Title: Protein abundance in Chlorella sorokiniana cells grown mixotrophically on acetate (rows 1–355 of 1422)

The green microalga Chlorella sorokiniana strain 211-32 was grown mixotrophically in light in Tris-acetate-phosphate (TAP) medium, which supplies acetate as a carbon source and ammonium as the nitrogen source. Cells were harvested in mid-exponential phase, broken by sonication, and the soluble protein was quantified by label-free data-independent (SWATH) mass spectrometry. These are the untreated control cultures of a cadmium-exposure study.

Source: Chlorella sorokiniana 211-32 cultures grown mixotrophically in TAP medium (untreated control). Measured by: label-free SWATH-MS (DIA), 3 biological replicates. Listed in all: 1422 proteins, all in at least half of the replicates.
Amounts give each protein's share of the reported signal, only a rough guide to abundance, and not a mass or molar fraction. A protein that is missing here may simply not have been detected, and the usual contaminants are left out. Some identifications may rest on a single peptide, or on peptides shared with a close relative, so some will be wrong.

1. C2E21_5643 (Eukaryotic translation elongation factor 1 alpha 2); 39000 ppm
2. C2E21_0752 (Isocitrate lyase); 33000 ppm
3. C2E21_8120 (Pyruvate, phosphate dikinase); 28000 ppm
4. C2E21_9115 (Glyceraldehyde-3-phosphate dehydrogenase); 28000 ppm
5. C2E21_0488 (Oxygen evolving enhancer 2 of photosystem II); 18000 ppm
6. C2E21_6265 (Elongation factor 2); 15000 ppm
7. C2E21_1248 (Ribulose bisphosphate carboxylase small chain); 15000 ppm
8. C2E21_0765 (Citrate synthase); 11000 ppm
9. C2E21_4421 (Phosphate acetyltransferase isoform A); 11000 ppm
10. C2E21_0597 (Malate dehydrogenase); 10000 ppm
11. C2E21_2963 (Carbamoyl-phosphate synthase S chain); 9900 ppm
12. C2E21_9260 (Aconitate hydratase, mitochondrial); 9800 ppm
13. C2E21_8763 (Fructose-bisphosphate aldolase); 8800 ppm
14. C2E21_3956 (Transketolase 7); 8500 ppm
15. C2E21_2762 (Phosphoglycerate kinase); 7700 ppm
16. C2E21_1738 (Acetyl-coenzyme A synthetase); 7400 ppm
17. C2E21_7600 (Triosephosphate cytosolic); 7300 ppm
18. C2E21_1772 (Acetyl-coenzyme A synthetase); 6900 ppm
19. C2E21_1089 (Phosphoenolpyruvate carboxykinase); 6800 ppm
20. C2E21_8800 (60S ribosomal L10-3); 6200 ppm
21. C2E21_1131 (Malate dehydrogenase); 6200 ppm
22. C2E21_7093 (Alcohol dehydrogenase); 6100 ppm
23. C2E21_0074 (Enolase); 6000 ppm
24. C2E21_3829 (40S ribosomal S16); 6000 ppm
25. C2E21_7919 (60S ribosomal L4 isoform B); 5800 ppm
26. C2E21_0633 (Fructose-bisphosphate cytoplasmic isozyme); 5700 ppm
27. C2E21_5245 (Peptidyl-prolyl cis-trans isomerase); 5700 ppm
28. C2E21_3143 (Phosphoglycerate kinase); 5400 ppm
29. C2E21_6011 (Eukaryotic initiation factor 4A-1-like isoform A); 5200 ppm
30. C2E21_7920 (Oxygen evolving enhancer 3 isoform B); 5100 ppm
31. C2E21_6685 (Pyruvate:ferredoxin (Flavodoxin) oxidoreductase); 5100 ppm
32. C2E21_4273 (S-adenosylmethionine synthase); 5100 ppm
33. C2E21_5011 (Glutamine synthetase); 5000 ppm
34. C2E21_6316 (40S ribosomal protein S6); 5000 ppm
35. C2E21_5818 (LL-diaminopimelate chloroplastic); 5000 ppm
36. C2E21_5298 (Sedoheptulose-1,7-chloroplastic); 4700 ppm
37. C2E21_1965 (Spermidine synthase); 4600 ppm
38. C2E21_6549 (Acetohydroxy acid isomeroreductase isoform B); 4300 ppm
39. C2E21_1600 (Phosphoglucomutase); 4200 ppm
40. C2E21_2873 (Leucine--tRNA mitochondrial); 4200 ppm
41. C2E21_8126 (Adenosylhomocysteinase); 4200 ppm
42. C2E21_3000 (Beta-Ig-H3 fasciclin); 4100 ppm
43. C2E21_2115 (Coproporphyrinogen III oxidase chloroplast); 4100 ppm
44. C2E21_0182 (40S ribosomal protein S8); 4000 ppm
45. C2E21_2057 (60S ribosomal L9); 3900 ppm
46. C2E21_9150 (Glucose-1-phosphate adenylyltransferase); 3900 ppm
47. C2E21_0703 (Malate synthase); 3900 ppm
48. C2E21_0200 (ATP-dependent Clp protease ATP-binding subunit-like protein chloroplastic); 3800 ppm
49. C2E21_1048 (Aldehyde dehydrogenase); 3800 ppm
50. C2E21_2468 (Citrate synthase); 3800 ppm
51. C2E21_4582 (Heat shock 70); 3700 ppm
52. C2E21_0494 (Dihydroxy-acid dehydratase); 3700 ppm
53. C2E21_8771 (40S ribosomal S5); 3600 ppm
54. C2E21_7692 (Glyceraldehyde-3-phosphate cytosolic); 3600 ppm
55. C2E21_2662 (ATP synthase subunit beta); 3500 ppm
56. C2E21_5904 (Inorganic pyrophosphatase family); 3500 ppm
57. C2E21_9123 (60S ribosomal L7a); 3400 ppm
58. C2E21_4711 (40S ribosomal S18); 3300 ppm
59. C2E21_3187 (60S ribosomal L24-like); 3300 ppm
60. C2E21_2829 (Isocitrate NADP-dependent isoform A); 3300 ppm
61. C2E21_8528 (Malate dehydrogenase); 3300 ppm
62. C2E21_4422 (Probable acetate kinase); 3300 ppm
63. C2E21_6233 (Fructose-1,6-chloroplastic); 3300 ppm
64. C2E21_7660 (E3 ubiquitin-ligase UPL1-like); 3200 ppm
65. C2E21_3866 (Heat shock 70 kDa 14-like); 3100 ppm
66. C2E21_0996 (Glucose-1-phosphate adenylyltransferase); 3100 ppm
67. C2E21_0868 (Peptidyl-prolyl cis-trans chloroplastic); 3100 ppm
68. C2E21_0285 (Polyadenylate-binding 4); 3000 ppm
69. C2E21_3124 (Acetolactate synthase small subunit chloroplastic-like); 3000 ppm
70. C2E21_9118 (60S ribosomal L5); 3000 ppm
71. C2E21_2858 (Tubulin alpha chain); 2900 ppm
72. C2E21_0559 (Ru large subunit-binding subunit chloroplastic isoform B); 2900 ppm
73. C2E21_7163 (DEAD-box ATP-dependent RNA helicase 37-like isoform A); 2900 ppm
74. C2E21_0556 (Porphobilinogen deaminase); 2900 ppm
75. C2E21_0386 (DEAD-box ATP-dependent RNA helicase 15-like isoform X1); 2900 ppm
76. C2E21_3483 (60S ribosomal L6); 2800 ppm
77. C2E21_0015 (Histone H2B); 2800 ppm
78. C2E21_2825 (33kDa oxygen evolving of photosystem II); 2800 ppm
79. C2E21_4834 (Ribosomal protein); 2800 ppm
80. C2E21_7205 (Putative lactoylglutathione chloroplastic); 2800 ppm
81. C2E21_6752 (20 kDa chloroplastic); 2700 ppm
82. C2E21_0011 (Soluble inorganic pyrophosphatase isoform B); 2700 ppm
83. C2E21_3511 (Cytochrome c); 2700 ppm
84. C2E21_8631 (Receptor of activated kinase C component of 40S small ribosomal subunit isoform B); 2700 ppm
85. C2E21_2342 (6-phosphogluconate dehydrogenase, decarboxylating); 2700 ppm
86. C2E21_4746 (40S ribosomal protein S4); 2600 ppm
87. C2E21_8381 (tryptophan synthase); 2500 ppm
88. C2E21_7369 (40S ribosomal protein SA); 2500 ppm
89. C2E21_0744 (D-3-phosphoglycerate dehydrogenase); 2500 ppm
90. C2E21_0701 (Rhamnose biosynthetic enzyme 1); 2500 ppm
91. C2E21_2494 (60S ribosomal L13a-4); 2500 ppm
92. C2E21_2049 (rRNA 2-O-methyltransferase fibrillarin); 2400 ppm
93. C2E21_5565 (Heat shock 83 isoform C); 2300 ppm
94. C2E21_7486 (Carbamoyl-phosphate synthase large chloroplastic); 2300 ppm
95. C2E21_1145 (Alanine-glyoxylate transaminase); 2300 ppm
96. C2E21_1741 (Ribosomal protein L15); 2300 ppm
97. C2E21_3116 (Sucrose synthase); 2300 ppm
98. C2E21_4550 (5-methyltetrahydropteroyltriglutamate--homoc ysteine s-methyltransferase); 2300 ppm
99. C2E21_6496 (4-hydroxy-3-methylbut-2-en-1-yl diphosphate synthase (Ferredoxin) chloroplastic); 2200 ppm
100. C2E21_3278 (Glutamine amidotransferase); 2200 ppm
101. C2E21_5981 (Heat shock 70); 2200 ppm
102. C2E21_1176 (Ferredoxin); 2200 ppm
103. C2E21_2282 (Sucrose-phosphate synthase); 2200 ppm
104. C2E21_4096 (Chlorophyll a-b binding protein, chloroplastic); 2100 ppm
105. C2E21_7296 (Mitochondrial); 2100 ppm
106. C2E21_1379 (Nucleotide release factor); 2000 ppm
107. C2E21_1499 (Adenylate kinase); 2000 ppm
108. C2E21_9059 (60S ribosomal L7-2); 2000 ppm
109. C2E21_1438 (14-3-3 protein); 2000 ppm
110. C2E21_8827 (Chlorophyll a-b binding protein, chloroplastic); 2000 ppm
111. C2E21_8389 (40S ribosomal S10); 2000 ppm
112. C2E21_7425 (Phosphoribulokinase); 2000 ppm
113. C2E21_9422 (Acetolactate synthase); 2000 ppm
114. C2E21_8088 (Isochorismatase domain-containing 2); 2000 ppm
115. C2E21_2077 (Acyl-[acyl-carrier] desaturase chloroplastic); 2000 ppm
116. C2E21_2028 (Delta-1-pyrroline-5-carboxylate synthase B-like isoform X1); 1900 ppm
117. C2E21_3545 (Alanine--tRNA ligase); 1900 ppm
118. C2E21_5060 (Acyl carrier protein); 1900 ppm
119. C2E21_2729 (Protein disulfide-isomerase); 1800 ppm
120. C2E21_9506 (Large subunit of isopropylmalate dehydratase); 1800 ppm
121. C2E21_2546 (Thioredoxin-dependent peroxide reductase); 1800 ppm
122. C2E21_4405 (ABC-type nitrate sulfonate bicarbonate transport periplasmic component); 1800 ppm
123. C2E21_6959 (40S ribosomal protein S3a); 1800 ppm
124. C2E21_2225 (Phosphoserine aminotransferase); 1800 ppm
125. C2E21_2197 (2-cys peroxiredoxin BAS1); 1800 ppm
126. C2E21_4908 (Glycyl-tRNA synthetase); 1700 ppm
127. C2E21_9488 (60S ribosomal protein L27); 1700 ppm
128. C2E21_5469 (Left border a); 1700 ppm
129. C2E21_3642 (Programmed cell death 4-like isoform B); 1700 ppm
130. C2E21_5690 (Ferredoxin-NADP+ reductase); 1700 ppm
131. C2E21_7926 (15-cis-zeta-carotene); 1700 ppm
132. C2E21_2178 (40S ribosomal S15a-1); 1700 ppm
133. C2E21_2455 (Eukaryotic translation initiation factor 5A); 1700 ppm
134. C2E21_6447 (Aldehyde dehydrogenase); 1700 ppm
135. C2E21_7137 (Tubulin beta chain); 1700 ppm
136. C2E21_8043 (Ribosomal protein L19); 1700 ppm
137. C2E21_7423 (Kelch domain-containing); 1700 ppm
138. C2E21_5698 (Ankyrin repeat); 1700 ppm
139. C2E21_3755 (Argininosuccinate synthase isoform B); 1700 ppm
140. C2E21_6408 (Formate acetyltransferase); 1700 ppm
141. C2E21_2569 (Aspartate aminotransferase); 1600 ppm
142. C2E21_2213 (Nucleoside diphosphate kinase); 1600 ppm
143. C2E21_1132 (S-(hydroxymethyl)glutathione dehydrogenase); 1600 ppm
144. C2E21_0427 (Ru large subunit-binding subunit alpha); 1600 ppm
145. C2E21_8556 (60S ribosomal L35-like); 1600 ppm
146. C2E21_7006 (ERBB-3 BINDING PROTEIN 1); 1600 ppm
147. C2E21_6363 (GMP synthase [glutamine-hydrolyzing]); 1600 ppm
148. C2E21_8932 (Pyruvate carboxylase isoform B); 1600 ppm
149. C2E21_4384 (ATP synthase gamma chloroplastic); 1500 ppm
150. C2E21_4360 (60S ribosomal protein L18a); 1500 ppm
151. C2E21_5184 (Chlorophyll a-b binding protein, chloroplastic); 1500 ppm
152. C2E21_9087 (Histone H2B); 1500 ppm
153. C2E21_8815 (40S ribosomal S3-3); 1500 ppm
154. C2E21_2991 (Aspartate aminotransferase); 1500 ppm
155. C2E21_6607 (2-cys peroxiredoxin); 1500 ppm
156. C2E21_5682 (Ribosomal S1); 1500 ppm
157. C2E21_1977 (60S ribosomal L26-1); 1500 ppm
158. C2E21_7308 (Peptidylprolyl isomerase); 1500 ppm
159. C2E21_2443 (Fidgetin 1); 1500 ppm
160. C2E21_3356 (Magnesium chelatase subunit H); 1400 ppm
161. C2E21_3573 (Ribonucleoside-diphosphate reductase small chain isoform B); 1400 ppm
162. C2E21_1890 (Actin); 1400 ppm
163. C2E21_7983 (Phosphoenolpyruvate carboxykinase); 1400 ppm
164. C2E21_3807 (Asparagine synthetase); 1400 ppm
165. C2E21_7012 (ADP,ATP carrier); 1400 ppm
166. C2E21_1931 (Diaminopimelate decarboxylase chloroplastic); 1400 ppm
167. C2E21_1503 (Heat shock 70 kDa 17); 1400 ppm
168. C2E21_6207 (4-hydroxy-3-methylbut-2-enyl diphosphate reductase); 1400 ppm
169. C2E21_2675 (Succinate--CoA ligase); 1400 ppm
170. THI1 (Thiamine thiazole synthase, chloroplastic); 1400 ppm
171. C2E21_3842 (40S ribosomal protein S24); 1400 ppm
172. C2E21_8987 (3-isopropylmalate dehydrogenase); 1400 ppm
173. C2E21_4270 (Heat shock 70B); 1400 ppm
174. C2E21_8806 (Dihydrolipoyl dehydrogenase); 1300 ppm
175. C2E21_4177 (60S ribosomal L21-1-like); 1300 ppm
176. C2E21_5209 (Small ubiquitin-related modifier); 1300 ppm
177. C2E21_3140 (Superoxide dismutase); 1300 ppm
178. C2E21_7616 (GPR1 FUN34 yaaH family); 1300 ppm
179. C2E21_1775 (Delta-aminolevulinic acid dehydratase); 1300 ppm
180. C2E21_0536 (Glutaredoxin family isoform 1); 1300 ppm
181. C2E21_4955 (UDP-glucose 4-epimerase); 1300 ppm
182. C2E21_3326 (Water chloroplastic isoform B); 1300 ppm
183. C2E21_0153 (Alpha-1,4 glucan phosphorylase); 1200 ppm
184. C2E21_5190 (Elongation factor mitochondrial); 1200 ppm
185. C2E21_0621 (Transducin beta 3 isoform B); 1200 ppm
186. C2E21_9048 (60S ribosomal L18-3); 1200 ppm
187. C2E21_6626 (Glutamate dehydrogenase); 1200 ppm
188. C2E21_5257 (Puromycin-sensitive aminopeptidase isoform X1 isoform A); 1200 ppm
189. C2E21_6391 (Signal peptide peptidase-like 3); 1200 ppm
190. C2E21_1943 (tRNA-splicing ligase RtcB homolog); 1200 ppm
191. C2E21_8407 (Diaminopimelate chloroplastic); 1200 ppm
192. C2E21_6428 (UDP-glucose pyrophosphorylase); 1200 ppm
193. C2E21_8757 (3-oxoacyl-[acyl-carrier-protein] synthase); 1200 ppm
194. C2E21_9043 (UDP-sulfoquinovose chloroplastic); 1200 ppm
195. C2E21_3329 (40S ribosomal protein S26); 1200 ppm
196. C2E21_7674 (NADP-specific glutamate dehydrogenase); 1200 ppm
197. C2E21_1106 (60S ribosomal L14); 1100 ppm
198. C2E21_7300 (Plastid division); 1100 ppm
199. C2E21_7047 (Nitrate reductase); 1100 ppm
200. C2E21_4847 (Eukaryotic initiation factor); 1100 ppm
201. C2E21_1693 (Chaperone chloroplastic-like); 1100 ppm
202. C2E21_4818 (Lysosomal pro-x); 1100 ppm
203. C2E21_7504 (CBS domain); 1100 ppm
204. C2E21_2020 (Transaldolase); 1100 ppm
205. C2E21_4653 (DEAD-box ATP-dependent RNA helicase 20); 1100 ppm
206. C2E21_0246 (Clathrin heavy chain); 1100 ppm
207. C2E21_3520 (Isocitrate dehydrogenase); 1100 ppm
208. C2E21_4848 (Pentatricopeptide repeat-containing isoform B); 1100 ppm
209. C2E21_6114 (Xylem cysteine ase 1-like); 1100 ppm
210. C2E21_1204 (Serine hydroxymethyltransferase); 1100 ppm
211. C2E21_8823 (Eukaryotic translation initiation factor 3 subunit C); 1100 ppm
212. C2E21_1983 (N-acetyl-gamma-glutamyl-phosphate reductase); 1100 ppm
213. C2E21_4039 (Vacuolar ATP synthase subunit B); 1100 ppm
214. C2E21_7710 (Fructose-1,6-cytosolic); 1100 ppm
215. C2E21_6724 (3-oxoacyl-[acyl-carrier] reductase 4-like); 1000 ppm
216. C2E21_3900 (Coatomer subunit beta); 1000 ppm
217. C2E21_4755 (60S acidic ribosomal protein P0); 1000 ppm
218. C2E21_1797 (Disulfide isomerase); 1000 ppm
219. C2E21_0592 (UDP-arabinopyranose mutase 1); 1000 ppm
220. EFTS (Elongation factor Ts, mitochondrial); 1000 ppm
221. C2E21_8797 (Ribonucleoside-diphosphate reductase); 1000 ppm
222. C2E21_1646 (Ribonuclease); 1000 ppm
223. C2E21_2201 (Chlorophyll a-b binding protein, chloroplastic); 1000 ppm
224. C2E21_8755 (60S ribosomal L30); 1000 ppm
225. C2E21_5385 (Ribose-phosphate pyrophosphokinase isoform B); 1000 ppm
226. C2E21_0778 (Hydroxylamine reductase); 980 ppm
227. C2E21_8819 (1-deoxy-D-xylulose 5-phosphate synthase); 980 ppm
228. C2E21_0860 (Eukaryotic initiation factor 4A-3); 980 ppm
229. C2E21_5439 (Uncharacterized protein); 970 ppm
230. C2E21_0482 (Presequence protease chloroplastic mitochondrial-like); 950 ppm
231. C2E21_7053 (Ubiquitin-conjugating enzyme E2 28-like); 950 ppm
232. C2E21_7144 (40S ribosomal S2-4); 950 ppm
233. C2E21_6208 (Chaperonin mitochondrial); 940 ppm
234. C2E21_4120 (WD-40 repeat-containing MSI1); 940 ppm
235. C2E21_4991 (Biotin carboxylase); 930 ppm
236. PURA (Adenylosuccinate synthetase, chloroplastic); 930 ppm
237. C2E21_6777 (Importin subunit beta-1-like); 930 ppm
238. C2E21_8196 (AICARFT IMPCHase bienzyme family); 920 ppm
239. C2E21_6615 (60S ribosomal L11); 920 ppm
240. C2E21_3849 (Nascent polypeptide-associated complex subunit alpha 1); 910 ppm
241. C2E21_7520 (Thiamine biosynthetic bifunctional enzyme chloroplastic); 900 ppm
242. C2E21_0160 (Cobalamin-dependent methionine synthase); 900 ppm
243. C2E21_0507 (Uncharacterized protein); 880 ppm
244. C2E21_2004 (Glucose-methanol-choline oxidoreductase); 880 ppm
245. C2E21_7778 (Carbonic anhydrase); 880 ppm
246. C2E21_8754 (40S ribosomal S25-3); 880 ppm
247. C2E21_4698 (60S ribosomal L17-2); 880 ppm
248. C2E21_2492 (Importin alpha); 870 ppm
249. C2E21_6174 (40S ribosomal S23); 870 ppm
250. C2E21_4083 (Succinate dehydrogenase [ubiquinone] flavoprotein subunit, mitochondrial); 870 ppm
251. C2E21_7932 (Peptidylprolyl isomerase); 860 ppm
252. C2E21_8760 (Leucine--tRNA cytoplasmic); 850 ppm
253. C2E21_3786 (Phenylalanine--tRNA chloroplastic mitochondrial); 850 ppm
254. C2E21_5824 (CLR family protein); 850 ppm
255. C2E21_0031 (Putative DNA primase large subunit); 840 ppm
256. C2E21_2120 (Protein disulfide-isomerase); 840 ppm
257. C2E21_5287 (Starch branching enzyme); 840 ppm
258. C2E21_2074 (NADH:ubiquinone oxidoreductase 76 kDa subunit); 840 ppm
259. C2E21_2321 (Putative adenylate kinase chloroplastic isoform X1); 830 ppm
260. C2E21_1268 (Regulator of chromosome condensation RCC1); 820 ppm
261. C2E21_4176 (3-isopropylmalate dehydratase); 820 ppm
262. C2E21_3730 (Catalase); 820 ppm
263. C2E21_0273 (ATP-binding cassette superfamily); 820 ppm
264. C2E21_7636 (Calcium-dependent kinase); 810 ppm
265. C2E21_1155 (Aspartyl-tRNA synthetase); 810 ppm
266. C2E21_7597 (Malic enzyme); 800 ppm
267. C2E21_6572 (ATP-citrate synthase beta chain 1-like); 800 ppm
268. C2E21_2731 (Patatin); 800 ppm
269. C2E21_5089 (Serine incorporator); 800 ppm
270. C2E21_0123 (ADP,ATP carrier protein); 790 ppm
271. C2E21_3471 (60S ribosomal L35a-3); 790 ppm
272. C2E21_7565 (Anthranilate synthase alpha subunit chloroplastic-like); 790 ppm
273. C2E21_8995 (Lysine--tRNA ligase); 780 ppm
274. C2E21_0120 (Putative phosphoribosylformylglycinamidine chloroplastic mitochondrial); 780 ppm
275. C2E21_7982 (Tryptophan synthase); 780 ppm
276. C2E21_7490 (CTP synthase); 780 ppm
277. C2E21_5801 (Carbohydrate-Binding Module Family 45); 780 ppm
278. C2E21_2871 (Geranylgeranyl reductase); 770 ppm
279. C2E21_1539 (Granule-bound starch synthase chloroplastic amyloplastic-like); 760 ppm
280. C2E21_1123 (Pathogenesis-related 1-like); 760 ppm
281. C2E21_2200 (Monodehydroascorbate reductase); 760 ppm
282. C2E21_0409 (40S ribosomal S11); 760 ppm
283. C2E21_5419 (Glutathione chloroplastic); 750 ppm
284. C2E21_6843 (Tetrahydrofolate dehydrogenase cyclohydrolase); 750 ppm
285. C2E21_0622 (60S ribosomal protein L13); 750 ppm
286. C2E21_6193 (Threonine chloroplastic); 740 ppm
287. C2E21_3294 (Glutamate-1-semialdehyde aminotransferase); 740 ppm
288. C2E21_8099 (Formin-like protein); 740 ppm
289. C2E21_7882 (Glyoxalase domain-containing 4); 730 ppm
290. C2E21_8572 (Kinesin-like calmodulin-binding); 730 ppm
291. C2E21_2362 (ATPase associated with various cellular activities AAA_5); 730 ppm
292. C2E21_7593 (Lumen targeted); 720 ppm
293. C2E21_4948 (40S ribosomal S13); 720 ppm
294. C2E21_6454 (26S proteasome non-ATPase regulatory subunit 1 homolog); 710 ppm
295. C2E21_3535 (Pyruvate kinase isoform B); 710 ppm
296. C2E21_2171 (Eukaryotic translation initiation factor 3 subunit L); 710 ppm
297. C2E21_7368 (Pyruvate kinase); 710 ppm
298. C2E21_1384 (GTP-binding nuclear Ran); 680 ppm
299. C2E21_8825 (Adenylate kinase); 680 ppm
300. C2E21_6785 (Photosystem I reaction center subunit chloroplastic); 680 ppm
301. C2E21_1206 (Starch binding domain-containing); 680 ppm
302. C2E21_1830 (Bifunctional acetaldehyde-alcohol dehydrogenase isoform A); 680 ppm
303. C2E21_3819 (Serine hydroxymethyltransferase); 670 ppm
304. C2E21_0325 (Transport Sec61 subunit alpha-like); 670 ppm
305. C2E21_6592 (Obg-like ATPase 1); 660 ppm
306. C2E21_7040 (50S ribosomal chloroplastic-like); 660 ppm
307. C2E21_0781 (Elongation factor G, chloroplastic); 660 ppm
308. C2E21_1807 (3-ketoacyl-thiolase peroxisomal); 660 ppm
309. C2E21_2358 (ATP-citrate lyase A-1); 650 ppm
310. C2E21_8796 (H ACA ribonucleo complex subunit 4); 650 ppm
311. C2E21_7879 (Membrane AAA-metalloprotease); 650 ppm
312. C2E21_1640 (Mitochondrial-processing peptidase subunit alpha-like); 650 ppm
313. C2E21_0082 (GDP-L-fucose synthase 2); 650 ppm
314. C2E21_4040 (Formate--tetrahydrofolate ligase); 640 ppm
315. C2E21_8411 (Aldehyde dehydrogenase); 640 ppm
316. C2E21_2377 (Dynamin-related 1E-like); 630 ppm
317. C2E21_9275 (1-deoxy-D-xylulose 5-phosphate reductoisomerase); 630 ppm
318. C2E21_9286 (GDP-mannose 3,5-epimerase 2); 620 ppm
319. C2E21_4664 (Chromatin-remodeling complex ATPase); 620 ppm
320. C2E21_4551 (40S ribosomal S17 isoform A); 620 ppm
321. C2E21_1189 (TIC chloroplastic); 620 ppm
322. C2E21_0242 (Threonyl-tRNA synthetase); 620 ppm
323. C2E21_4876 (Malonyl-acyl carrier transacylase isoform A); 620 ppm
324. C2E21_9470 (Putative mitochondrial-processing peptidase subunit beta isoform A); 610 ppm
325. C2E21_9531 (Glucose-6-phosphate isomerase); 600 ppm
326. C2E21_7074 (Eukaryotic translation initiation factor 3 subunit B); 600 ppm
327. C2E21_5310 (U5 small nuclear ribonucleo 200 kDa helicase-like); 600 ppm
328. C2E21_2470 (Nucleolin 1-like isoform X2); 600 ppm
329. C2E21_7666 (Macrophage migration inhibitory factor-like protein isoform X2); 590 ppm
330. C2E21_0112 (Ubiquitin carboxyl-terminal hydrolase 23-like isoform X2); 590 ppm
331. C2E21_4390 (Putative alpha,alpha-trehalose-phosphate synthase); 590 ppm
332. C2E21_6009 (Uroporphyrinogen decarboxylase); 590 ppm
333. C2E21_4536 (Glutamine--tRNA ligase); 580 ppm
334. C2E21_4953 (Fumarate isoform A); 570 ppm
335. C2E21_0088 (Chalcone isomerase); 570 ppm
336. C2E21_2241 (DEAD-box ATP-dependent RNA helicase 8); 570 ppm
337. C2E21_8931 (Mitochondrial phosphate carrier mitochondrial-like); 570 ppm
338. C2E21_8624 (Glycine-rich 2); 570 ppm
339. C2E21_0292 (SMAD FHA domain-containing); 570 ppm
340. C2E21_1858 (Tetratricopeptide repeat 1); 570 ppm
341. C2E21_2627 (Succinate--CoA ligase); 570 ppm
342. C2E21_0165 (Alpha-1,4 glucan phosphorylase); 560 ppm
343. C2E21_5050 (Nadh:ubiquinone oxidoreductase complex i intermediate-associated 30); 560 ppm
344. C2E21_3831 (Glucose-6-phosphate 1-dehydrogenase); 560 ppm
345. C2E21_2453 (40S ribosomal S19-1); 560 ppm
346. C2E21_1354 (Serine arginine-rich splicing factor RSZ22); 560 ppm
347. C2E21_2472 (Proteasome endopeptidase complex); 550 ppm
348. C2E21_0986 (ATP synthase subunit delta mitochondrial-like); 550 ppm
349. C2E21_0907 (Cell division cycle 5 isoform B); 550 ppm
350. C2E21_0256 (Tubulin beta chain); 550 ppm
351. C2E21_2469 (Sulfur stress regulator); 550 ppm
352. C2E21_8263 (50S ribosomal L27); 540 ppm
353. C2E21_5346 (Uroporphyrinogen-III chloroplastic isoform A); 540 ppm
354. C2E21_4741 (T-complex 1 subunit theta); 540 ppm
355. C2E21_3263 (Elongation factor); 540 ppm

Alongside translation elongation factors and glycolytic and photosynthetic proteins, enzymes of acetate use rank near the top: isocitrate lyase and malate synthase of the glyoxylate cycle, two acetyl-CoA synthetases, phosphate acetyltransferase and phosphoenolpyruvate carboxykinase. This fits cells assimilating acetate from the medium. Only the crude soluble extract was analysed, so membrane proteins are likely under-represented.